# Ephb1, Ephrin type-B receptor 1, Rattus norvegicus

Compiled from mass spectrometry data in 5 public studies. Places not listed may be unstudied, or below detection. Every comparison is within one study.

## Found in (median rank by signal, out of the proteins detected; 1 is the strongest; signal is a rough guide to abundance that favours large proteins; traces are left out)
  cerebellum molecular layer [#1800 of 5100 (1 study)]
  lateral septum [#2600 of 3800 (1 study)]
  hippocampus [#3500 of 5400 (2 studies, 760 to 6200)]
  cerebellar white matter [#3400 of 4900 (1 study)]

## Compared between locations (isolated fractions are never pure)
  liver vs brain [Rattus norvegicus]: quantified only in brain (n=8, technical repeats)